BFA1 Mitotic check point protein BFA1, Saccharomyces cerevisiae [P47113]

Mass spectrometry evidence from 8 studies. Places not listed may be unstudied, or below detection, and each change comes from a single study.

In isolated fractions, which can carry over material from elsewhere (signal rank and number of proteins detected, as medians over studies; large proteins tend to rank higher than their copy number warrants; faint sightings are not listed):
cultured cells, chromatin — rank 940 of 4600 (1 study)

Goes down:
chromatin fraction of alpha-factor G1-arrested Saccharomyces cerevisiae cells | Zeocin vs untreated, in wild-type cells | 1.9× (n=3)
Saccharomyces cerevisiae BY4741 cells | 2 h glycerol at 37°C vs glucose, wild type | 1.7× (n=4)
clarified lysate of Saccharomyces cerevisiae BY4742 cells from log-phase culture | desiccated and rehydrated soluble fraction vs total lysate | quantified only in total lysate (n=3)
whole-cell homogenate of Saccharomyces cerevisiae (strain SSY122) cells grown in SCD medium | 8 mM DTT (2 h) vs untreated | quantified only in untreated (n=3)

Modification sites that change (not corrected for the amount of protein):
S150 phosphorylation (P47113): Saccharomyces cerevisiae wild-type cells grown in synthetic dextrose complete medium | nitrogen starvation vs exponential growth, wild type | 1.8× lower (n=6)
S161 phosphorylation (P47113): Saccharomyces cerevisiae wild-type cells grown in synthetic dextrose complete medium | nitrogen starvation vs exponential growth, wild type | 1.7× lower (n=6)
S163 phosphorylation (P47113): Saccharomyces cerevisiae wild-type cells grown in synthetic dextrose complete medium | nitrogen starvation vs exponential growth, wild type | 1.6× lower (n=6)
S266 phosphorylation (P47113): Saccharomyces cerevisiae wild-type cells grown in synthetic dextrose complete medium | nitrogen starvation vs exponential growth, wild type | 2× lower (n=6)
S267 phosphorylation (P47113): Saccharomyces cerevisiae cells grown in synthetic dextrose complete medium | rim15 deletion vs wild type, both treated with rapamycin for 1 h | 2.3× lower (n=3)
S267 phosphorylation (P47113): Saccharomyces cerevisiae wild-type cells grown in synthetic dextrose complete medium | nitrogen starvation vs exponential growth, wild type | 3.4× lower (n=6)
S306 phosphorylation (P47113): Saccharomyces cerevisiae cells grown in synthetic dextrose complete medium | rapamycin for 1 h vs untreated, in npr1 deletion cells | 1.5× higher (n=3)
S453 phosphorylation (P47113): Saccharomyces cerevisiae cells grown in synthetic dextrose complete medium | rapamycin for 1 h vs untreated, in npr1 deletion cells | 1.7× lower (n=3)
S454 phosphorylation (P47113): Saccharomyces cerevisiae wild-type cells grown in synthetic dextrose complete medium | nitrogen starvation vs exponential growth, wild type | 2.1× higher (n=6)
S454 phosphorylation (P47113): Saccharomyces cerevisiae BY4741 cells | starvation vs exponential growth | 2.2× higher (n=2)
T216 phosphorylation (P47113): Saccharomyces cerevisiae wild-type cells grown in synthetic dextrose complete medium | nitrogen starvation vs exponential growth, wild type | 1.7× lower (n=6)
T219 phosphorylation (P47113): Saccharomyces cerevisiae wild-type cells grown in synthetic dextrose complete medium | nitrogen starvation vs exponential growth, wild type | 1.6× lower (n=6)
T340 phosphorylation (P47113): Saccharomyces cerevisiae wild-type cells grown in synthetic dextrose complete medium | nitrogen starvation vs exponential growth, wild type | 2.1× lower (n=6)
T371 phosphorylation (P47113): Saccharomyces cerevisiae wild-type cells grown in synthetic dextrose complete medium | nitrogen starvation vs exponential growth, wild type | 1.5× lower (n=6)